Cavia porcellus Ubiquitin carboxyl-terminal hydrolase (USP5) [H0VL76]

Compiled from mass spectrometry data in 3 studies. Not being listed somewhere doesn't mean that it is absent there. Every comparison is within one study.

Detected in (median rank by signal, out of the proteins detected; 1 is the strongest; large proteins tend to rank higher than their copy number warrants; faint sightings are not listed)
- choroid: #240 of 6700 (1 study)
- sclera: #240 of 6100 (1 study)
- retina: #270 of 6600 (1 study)
- cochlea: #320 of 1300 (1 study)

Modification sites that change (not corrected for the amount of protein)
- T624 phosphorylation (XP_005000708.1): left ventricle free wall of guinea pig hearts; aortic constriction plus isoproterenol heart failure vs sham control: 1.4-fold higher (n=4)